== TG O-18:0_16:0_18:1 ==

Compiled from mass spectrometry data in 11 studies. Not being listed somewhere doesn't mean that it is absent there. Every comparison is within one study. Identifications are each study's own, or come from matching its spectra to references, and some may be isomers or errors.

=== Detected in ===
liver (Mus musculus): 3 studies
right ventricle (Ovis aries): 2 studies
whole body (Haemonchus contortus): 1 study
HEK293 cells (Homo sapiens): 1 study
bone (Homo sapiens): 1 study
MIA PaCa-2 cells (Homo sapiens): 1 study
brown adipose tissue (Mus musculus): 1 study
kidney (Mus musculus): 1 study
small intestine (Mus musculus): 1 study
blood plasma (Mus musculus): 1 study
liver tumor (Mus musculus): 1 study
pancreatic tumor cancer cells (Mus musculus): 1 study
brain (Mus musculus): 1 study
blood plasma (Rattus norvegicus): 1 study

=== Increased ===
blood plasma of rats fed a low-fat control diet; after meal vs before meal, control low-fat diet: 2.2-fold (n=10)

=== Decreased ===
blood plasma of rats fed a high-fat diet; after meal vs before meal, high-fat diet: 1.7-fold (n=10)
blood plasma of rats fed a high-fat diet vs blood plasma of rats fed a low-fat control diet; high-fat diet vs low-fat control diet, after meal: 5-fold (n=10)